Title: Mytilus galloprovincialis MGAL_10B009980 – Eukaryotic translation initiation factor 3 subunit M

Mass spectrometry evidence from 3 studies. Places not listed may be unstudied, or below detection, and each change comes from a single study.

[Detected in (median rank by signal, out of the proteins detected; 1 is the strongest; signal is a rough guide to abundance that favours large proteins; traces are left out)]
  oocytes; rank 690 of 2700 (1 study)
  hemocytes; rank 500 of 1100 (1 study)
  gill; rank 1100 of 3600 (1 study)